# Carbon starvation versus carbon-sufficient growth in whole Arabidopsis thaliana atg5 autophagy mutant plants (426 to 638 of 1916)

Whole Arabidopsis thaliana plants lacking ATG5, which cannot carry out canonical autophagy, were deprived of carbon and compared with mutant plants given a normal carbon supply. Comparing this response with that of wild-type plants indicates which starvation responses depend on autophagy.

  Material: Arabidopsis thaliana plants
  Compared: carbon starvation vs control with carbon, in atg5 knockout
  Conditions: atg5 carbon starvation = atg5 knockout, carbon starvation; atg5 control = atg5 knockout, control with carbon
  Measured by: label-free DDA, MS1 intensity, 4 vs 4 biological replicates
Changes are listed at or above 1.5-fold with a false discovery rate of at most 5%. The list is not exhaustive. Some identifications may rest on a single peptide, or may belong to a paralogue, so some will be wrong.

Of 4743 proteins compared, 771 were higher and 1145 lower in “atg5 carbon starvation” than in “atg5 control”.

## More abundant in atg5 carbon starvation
Geranylgeranyl transferase type-2 subunit beta 2 (RGTB2): 3.3-fold, 4/4 agree; 2-oxoglutarate (2OG) and Fe(II)-dependent oxygenase superfamily protein (At5g48020): 3.3-fold, 4/4 agree; Translation initiation factor IF-1, chloroplastic (At4g11175): 3.2-fold, 4/4 agree; Mitochondrial fission 1 protein A (FIS1A): 3.2-fold, 3/3 agree; Uncharacterized protein At4g03200 (At4g03200): 3.2-fold, 4/4 agree; UDP-glycosyltransferase 75B1 (UGT75B1): 3.2-fold, 4/4 agree; Expressed protein (At2g23120): 3.2-fold, 4/4 agree; Splicing factor 3B subunit 6-like protein (At5g12190): 3.2-fold, 4/4 agree; Solute carrier family 25 member 44 (At1g72820): 3.2-fold, 4/4 agree; Small ribosomal subunit protein uS4y (RPS9C): 3.2-fold, 2/2 agree; Putative terpenoid synthase 16 (TPS16): 3.2-fold, 4/4 agree; L-gulonolactone oxidase 2 (GULLO2): 3.2-fold, 4/4 agree; Sorbitol dehydrogenase (SDH): 3.2-fold, 4/4 agree; Protein STRICTOSIDINE SYNTHASE-LIKE 5 (SSL5): 3.2-fold, 4/4 agree; tRNA pseudouridine synthase (At3g06950): 3.2-fold, 4/4 agree; (thale cress) hypothetical protein (At4g07820): 3.2-fold, 4/4 agree; Fructose-1,6-bisphosphatase, cytosolic (CYFBP): 3.2-fold, 4/4 agree; Uridine kinase-like protein 3 (UKL3): 3.1-fold, 4/4 agree; Carbon-sulfur lyase (At5g16940): 3.1-fold, 4/4 agree; Protein RMD5 homolog (RMD5): 3.1-fold, 4/4 agree; Phenolic glucoside malonyltransferase 1 (PMAT1): 3.1-fold, 4/4 agree; MAPK kinase substrate protein At1g80180 (At1g80180): 3.1-fold, 4/4 agree.
AT3G18035.1: 3.1-fold, 4/4 agree; At1g23130/T26J12_10 (At1g23130): 3-fold, 4/4 agree; Serine/threonine-protein kinase SRK2I (SRK2I): 3-fold, 4/4 agree; COP9 signalosome complex subunit 8 (CSN8): 3-fold, 4/4 agree; Vacuolar protein sorting-associated protein 29 (VPS29): 3-fold, 4/4 agree; Cytosolic endo-beta-N-acetylglucosaminidase 1 (ENGASE1): 3-fold, 4/4 agree; Clathrin light chain 3 (At3g51890): 3-fold, 4/4 agree; S-adenosyl-L-methionine-dependent methyltransferases superfamily protein (At4g33110): 3-fold, 4/4 agree; Flavin-containing monooxygenase FMO GS-OX-like 4 (At1g62600): 2.9-fold, 4/4 agree; Phorbol-ester/DAG-type domain-containing protein (At2g42060): 2.9-fold, 4/4 agree; Protein transport protein SEC23 E (SEC23E): 2.9-fold, 4/4 agree; Thioredoxin H5 (TRX5): 2.9-fold, 4/4 agree; Peroxidase 51 (PER51): 2.9-fold, 4/4 agree; Sugar transport protein 4 (STP4): 2.9-fold, 2/2 agree; Jacalin-related lectin 41 (JAL41): 2.9-fold, 4/4 agree; Peroxiredoxin-2C (PRXIIC): 2.9-fold, 4/4 agree; Autophagy-related protein 8f (ATG8F): 2.9-fold, 4/4 agree; alpha-glucosidase (AT5G11720.1): 2.8-fold, 4/4 agree; Autophagy-related protein 18a (ATG18A): 2.8-fold, 4/4 agree; Beta-glucosidase 21 (BGLU21): 2.8-fold, 4/4 agree; Calmodulin-like protein 12 (CML12): 2.8-fold, 4/4 agree; Mitogen-activated protein kinase 6 (MPK6): 2.8-fold, 4/4 agree.
succinate dehydrogenase 3-2 (AT4G32210.1): 2.8-fold, 4/4 agree; UDP-glycosyltransferase 87A2 (UGT87A2): 2.8-fold, 4/4 agree; Pyridoxine/pyridoxamine 5'-phosphate oxidase 1, chloroplastic (PPOX1): 2.7-fold, 4/4 agree; Cytochrome P450 89A9 (CYP89A9): 2.7-fold, 4/4 agree; Probable S-adenosylmethionine-dependent methyltransferase At5g38100 (At5g38100): 2.7-fold, 4/4 agree; Jacalin-related lectin 33 (JAL33): 2.7-fold, 4/4 agree; Probable desiccation-related protein LEA14 (LEA14): 2.7-fold, 4/4 agree; Probable choline kinase 2 (At1g74320): 2.7-fold, 4/4 agree; At4g01897 (At4g01897): 2.7-fold, 4/4 agree; Glutathione S-transferase F6 (GSTF6): 2.7-fold, 4/4 agree; Serine--glyoxylate aminotransferase (AGT1): 2.7-fold, 4/4 agree; Probable inactive receptor kinase RLK902 (RLK902): 2.7-fold, 4/4 agree; Strigolactone esterase D14 (D14): 2.7-fold, 4/4 agree; Acid beta-fructofuranosidase 4, vacuolar (BFRUCT4): 2.7-fold, 4/4 agree; Stress up-regulated Nod 19 protein (At5g61820): 2.7-fold, 4/4 agree; NADPH-dependent aldo-keto reductase, chloroplastic (AKR4C9): 2.7-fold, 4/4 agree; Acyl-CoA N-acyltransferases (NAT) superfamily protein (At1g21770): 2.6-fold, 4/4 agree; D-2-hydroxyglutarate dehydrogenase, mitochondrial (D2HGDH): 2.6-fold, 4/4 agree; N6-mAMP deaminase (MAPDA): 2.6-fold, 4/4 agree; Receptor-like protein kinase HERK 1 (HERK1): 2.6-fold, 4/4 agree; SKP1-like protein 1B (SKP1B): 2.6-fold, 2/2 agree; DnaJ protein ERDJ2A (ERDJ2A): 2.6-fold, 4/4 agree.
Root System Architecture 1 (At4g28410): 2.6-fold, 4/4 agree; Late embryogenesis abundant protein At3g53040 (At3g53040): 2.6-fold, 4/4 agree; Protochlorophyllide reductase C, chloroplastic (PORC): 2.6-fold, 4/4 agree; AT2G47960.1: 2.6-fold, 4/4 agree; UDP-glycosyltransferase 85A5 (UGT85A5): 2.6-fold, 4/4 agree; Cytosolic sulfotransferase 12 (SOT12): 2.6-fold, 4/4 agree; F20P5.9 protein (At1g70190): 2.6-fold, 4/4 agree; Protein SEEDLING PLASTID DEVELOPMENT 1 (SPD1): 2.5-fold, 4/4 agree; Xaa-Pro dipeptidase (At4g29490): 2.5-fold, 4/4 agree; Autophagy-related protein 8b (ATG8B): 2.5-fold, 4/4 agree; Sucrose-phosphate synthase 4 (SPS4): 2.5-fold, 4/4 agree; Serine aminopeptidase S33 domain-containing protein (At5g14390): 2.5-fold, 4/4 agree; UDP-glycosyltransferase 76E11 (UGT76E11): 2.5-fold, 4/4 agree; Probable sucrose-phosphatase 3a (SPP3A): 2.5-fold, 4/4 agree; Succinate--CoA ligase [ADP-forming] subunit alpha-2, mitochondrial (At5g23250): 2.5-fold, 4/4 agree; Probable cinnamyl alcohol dehydrogenase 1 (CAD1): 2.5-fold, 4/4 agree; Calcium-transporting ATPase 2, plasma membrane-type (ACA2): 2.5-fold, 4/4 agree; Protein DSS1 HOMOLOG ON CHROMOSOME V (DSS1(V)): 2.5-fold, 2/2 agree; Calmodulin-binding transcription activator 3 (CAMTA3): 2.5-fold, 4/4 agree; Protein SRG1 (SRG1): 2.5-fold, 4/4 agree; Negative on TATA less2a (AT1G07705.2): 2.5-fold, 4/4 agree; Ornithine aminotransferase, mitochondrial (DELTA-OAT): 2.5-fold, 4/4 agree.
Peroxisomal fatty acid beta-oxidation multifunctional protein MFP2 (MFP2): 2.4-fold, 4/4 agree; TOM1-like protein 6 (TOL6): 2.4-fold, 4/4 agree; Catalase-1 (CAT1): 2.4-fold, 4/4 agree; Probable NADH dehydrogenase [ubiquinone] 1 alpha subcomplex subunit 12 (At3g03100): 2.4-fold, 4/4 agree; NAD(P)-binding Rossmann-fold superfamily protein (At3g01980): 2.4-fold, 4/4 agree; F-Box/DUF295 Brassiceae-specific 2 (AT1G27540.1): 2.4-fold, 4/4 agree; Bifunctional protein FolD 1, mitochondrial (FOLD1): 2.4-fold, 4/4 agree; Sucrose synthase 1 (SUS1): 2.4-fold, 4/4 agree; GLUCOSE HYPERSENSITIVE 1, LOW PHOTOSYNTHETIC EFFICIENCY2 (AT3G27160.1): 2.4-fold, 4/4 agree; Transmembrane protein, putative (DUF2358) (At1g65230): 2.4-fold, 4/4 agree; Peroxidase 39 (PER39): 2.4-fold, 4/4 agree; LisH and RanBPM domains containing protein (At1g06060): 2.4-fold, 4/4 agree; 3-ketoacyl-CoA thiolase 2, peroxisomal (PED1): 2.4-fold, 4/4 agree; Putative transferase At4g12130, mitochondrial (At4g12130): 2.4-fold, 4/4 agree; AT1G20225.1: 2.4-fold, 4/4 agree; AT5g26280/T19G15_130 (At5g26280): 2.4-fold, 4/4 agree; Beta-ureidopropionase (PYD3): 2.4-fold, 4/4 agree; Oil body-associated protein 2A (OBAP2A): 2.4-fold, 4/4 agree; Pyruvate decarboxylase 1 (PDC1): 2.3-fold, 4/4 agree.

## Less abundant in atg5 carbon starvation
Peptidase A1 domain-containing protein (At5g07030): 5.7-fold, 4/4 agree; Protein argonaute 4 (AGO4): 5.7-fold, 4/4 agree; DUF4057 domain-containing protein (At4g39860): 5.7-fold, 4/4 agree; Glutamate synthase 1 [NADH], chloroplastic (GLT1): 5.7-fold, 4/4 agree; Threonine dehydratase biosynthetic, chloroplastic (OMR1): 5.7-fold, 4/4 agree; Protein SPIRAL1-like 3 (SP1L3): 5.7-fold, 4/4 agree; Kinesin-like protein KIN-14B (KIN14B): 5.7-fold, 4/4 agree; Beta-fructofuranosidase, insoluble isoenzyme CWINV1 (CWINV1): 5.6-fold, 4/4 agree; Isoamylase 2, chloroplastic (ISA2): 5.5-fold, 2/2 agree; AT5G64420.1: 5.5-fold, 4/4 agree; Protein FATTY ACID EXPORT 1, chloroplastic (FAX1): 5.5-fold, 4/4 agree; SMALLER WITH VARIABLE BRANCHES (At1g56580): 5.4-fold, 4/4 agree; DNA-directed RNA polymerase 1, mitochondrial (RPOT1): 5.4-fold, 4/4 agree; Photosystem I chlorophyll a/b-binding protein 2, chloroplastic (LHCA2): 5.4-fold, 4/4 agree; Probable RNA 3'-terminal phosphate cyclase-like protein (At5g22100): 5.4-fold, 4/4 agree; GDSL esterase/lipase LTL1 (LTL1): 5.4-fold, 4/4 agree; RCc3-like protein (At4g22490): 5.3-fold, 3/3 agree; Photosystem I reaction center subunit IV B, chloroplastic (PSAE2): 5.3-fold, 4/4 agree; Stress-induced protein KIN2 (KIN2): 5.3-fold, 4/4 agree; Uncharacterized protein (At1g69250): 5.3-fold, 4/4 agree; Uncharacterized protein At5g24690 (At5g24690): 5.3-fold, 4/4 agree; ATPase GET3B (GET3B): 5.2-fold, 4/4 agree; Ribose-phosphate pyrophosphokinase 5, chloroplastic (PRS5): 5.2-fold, 4/4 agree; Cell division protein FtsZ homolog 2-2, chloroplastic (FTSZ2-2): 5.2-fold, 3/3 agree; Large ribosomal subunit protein uL10z (RPP0A): 5.2-fold, 4/4 agree; AT5G07810.1: 5.2-fold, 4/4 agree; N-terminal acetyltransferase A complex auxiliary subunit NAA15 (NAA15): 5.2-fold, 4/4 agree; Dimethylallyl, adenosine tRNA methylthiotransferase (At1g62780): 5.2-fold, 4/4 agree; Pathogenesis-related thaumatin superfamily protein (At2g28790): 5.1-fold, 4/4 agree.
AT2G04039.1: 5.1-fold, 4/4 agree; Uncharacterized protein At1g73090 (At1g73090): 5.1-fold, 4/4 agree; 29 kDa ribonucleoprotein, chloroplastic (CP29A): 5.1-fold, 4/4 agree; Protein OVEREXPRESSOR OF CATIONIC PEROXIDASE 3 (OCP3): 5.1-fold, 2/2 agree; Acetolactate synthase, chloroplastic (ALS): 5.1-fold, 4/4 agree; Photosystem II reaction center protein L (psbL): 5.1-fold, 4/4 agree; Transmembrane 9 superfamily member 2 (TMN2): 5.1-fold, 4/4 agree; 4-coumarate--CoA ligase 1 (4CL1): 5.1-fold, 4/4 agree; Probable nicotianamine synthase 4 (NAS4): 5-fold, 2/2 agree; BURP domain protein USPL1 (USPL1): 5-fold, 4/4 agree; Protein TIC 62, chloroplastic (TIC62): 5-fold, 4/4 agree; Pre-mRNA-processing factor 19 homolog 2 (PRP19B): 5-fold, 4/4 agree; Nucleolin 1 (NUCL1): 5-fold, 4/4 agree; Eukaryotic translation initiation factor 4B3 (EIF4B3): 4.9-fold, 4/4 agree; Arogenate dehydratase/prephenate dehydratase 1, chloroplastic (ADT1): 4.9-fold, 4/4 agree; Chlorophyll a-b binding protein 4, chloroplastic (LHCA4): 4.9-fold, 4/4 agree; Chlorophyll a-b binding protein CP29.2, chloroplastic (LHCB4.2): 4.9-fold, 4/4 agree; Magnesium-chelatase subunit ChlI-1, chloroplastic (CHLI1): 4.9-fold, 4/4 agree; Probable cysteine protease RDL5 (RDL5): 4.8-fold, 3/3 agree; Protein PALE CRESS, chloroplastic (PAC): 4.8-fold, 4/4 agree; Uncharacterized protein (At5g28740): 4.8-fold, 4/4 agree; Xyloglucan endotransglucosylase/hydrolase protein 4 (XTH4): 4.8-fold, 4/4 agree; Pentatricopeptide repeat (PPR) superfamily protein (At5g24060): 4.8-fold, 4/4 agree; Protein CELLULOSE SYNTHASE INTERACTIVE 1 (CSI1): 4.8-fold, 4/4 agree; Stearoyl-[acyl-carrier-protein] 9-desaturase 1, chloroplastic (S-ACP-DES1): 4.8-fold, 4/4 agree; plastid transcriptionally active 3, PIGMENT DEFECTIVE 324 (AT3G04260.1): 4.8-fold, 4/4 agree; Clathrin interactor EPSIN 2 (EPSIN2): 4.7-fold, 4/4 agree; Translocase of chloroplast 34, chloroplastic (TOC34): 4.7-fold, 4/4 agree; Protein SWOLLEN 1 (SWO1): 4.7-fold, 4/4 agree.
Mitochondrial adenine nucleotide transporter ADNT1 (ADNT1): 4.7-fold, 4/4 agree; 4-hydroxy-3-methylbut-2-enyl diphosphate reductase, chloroplastic (ISPH): 4.7-fold, 4/4 agree; Photosystem I chlorophyll a/b-binding protein 3-1, chloroplastic (LHCA3): 4.7-fold, 4/4 agree; KH domain-containing protein (At1g33680): 4.7-fold, 4/4 agree; Chlorophyll a-b binding protein 6, chloroplastic (LHCA1): 4.6-fold, 4/4 agree; Thioredoxin domain-containing protein 9 homolog (At2g18990): 4.6-fold, 4/4 agree; ADP,ATP carrier protein 2, chloroplastic (AATP2): 4.6-fold, 4/4 agree; Transducin family protein / WD-40 repeat family protein (At1g04140): 4.6-fold, 4/4 agree; Pentatricopeptide repeat-containing protein At1g74850, chloroplastic (PTAC2): 4.6-fold, 4/4 agree; Protein ASPARTIC PROTEASE IN GUARD CELL 1 (ASPG1): 4.6-fold, 4/4 agree; PLASTID TRANSCRIPTIONALLY ACTIVE protein 6, chloroplastic (PTAC6): 4.6-fold, 4/4 agree; Rubisco methyltransferase family protein (At3g07670): 4.5-fold, 4/4 agree; NifU-like protein 1, chloroplastic (NIFU1): 4.5-fold, 4/4 agree; (thale cress) hypothetical protein (At5g17840): 4.5-fold, 4/4 agree; THUMP domain-containing protein (At5g12410): 4.5-fold, 4/4 agree; Protein SRC2 homolog (SRC2): 4.5-fold, 4/4 agree; Pentatricopeptide repeat-containing protein At1g02150 (At1g02150): 4.5-fold, 4/4 agree; Nuclear transport factor 2 (NTF2) family protein (At3g09250): 4.5-fold, 4/4 agree; DEAD-box ATP-dependent RNA helicase 47, mitochondrial (RH47): 4.5-fold, 4/4 agree; Heterodimeric geranylgeranyl pyrophosphate synthase large subunit 1, chloroplastic (GGPPS1): 4.5-fold, 4/4 agree; ATP-dependent zinc metalloprotease FTSH 3, mitochondrial (FTSH3): 4.5-fold, 4/4 agree; DNA-directed RNA polymerases II and V subunit 6B (NRPB6B): 4.5-fold, 4/4 agree; DNA-directed RNA polymerase subunit beta'' (rpoC2): 4.5-fold, 4/4 agree; 4-coumarate--CoA ligase 2 (4CL2): 4.4-fold, 4/4 agree; BAHD acyltransferase DCR (DCR): 4.4-fold, 4/4 agree; Polyadenylate-binding protein RBP47A (RBP47A): 4.4-fold, 4/4 agree; Protein SUPPRESSOR OF K(+) TRANSPORT GROWTH DEFECT 1 (SKD1): 4.4-fold, 4/4 agree; AT5G43960.1: 4.4-fold, 4/4 agree; Protein REDUCED CHLOROPLAST COVERAGE 2 (REC2): 4.4-fold, 4/4 agree.
Myosin-1 (VIII-1): 4.4-fold, 4/4 agree; Endochitinase At2g43590 (At2g43590): 4.3-fold, 4/4 agree; Phragmoplastin DRP1E (DRP1E): 4.3-fold, 4/4 agree; Uncharacterized protein At5g18230 (At5g18230): 4.3-fold, 4/4 agree; Probable inactive ATP-dependent zinc metalloprotease FTSHI 4, chloroplastic (FTSHI4): 4.3-fold, 2/2 agree; Electron transporter, putative (DUF179) (At1g33780): 4.3-fold, 4/4 agree; Acetolactate synthase small subunit 2, chloroplastic (AHASS2): 4.3-fold, 4/4 agree; At5g05360 (At5g05360): 4.2-fold, 4/4 agree; Zinc finger A20 and AN1 domain-containing stress-associated protein 7 (SAP7): 4.2-fold, 2/2 agree; Stromal processing peptidase, chloroplastic (SPP): 4.2-fold, 4/4 agree; Protein CROWDED NUCLEI 1 (CRWN1): 4.2-fold, 4/4 agree; Peptidyl-prolyl cis-trans isomerase FKBP19, chloroplastic (FKBP19): 4.2-fold, 4/4 agree; At1g64850/F13O11_15 (At1g64850): 4.2-fold, 4/4 agree; Deoxyuridine 5'-triphosphate nucleotidohydrolase (DUT): 4.2-fold, 4/4 agree; Peptidyl-prolyl cis-trans isomerase FKBP53 (FKBP53): 4.2-fold, 2/2 agree; PIGMENT DEFECTIVE 334 (At4g32260): 4.1-fold, 4/4 agree; AT5G23890 protein (At5g23890): 4.1-fold, 4/4 agree; DEAD-box ATP-dependent RNA helicase 50 (RH50): 4.1-fold, 4/4 agree; Acetolactate synthase small subunit 1, chloroplastic (AHASS1): 4.1-fold, 4/4 agree.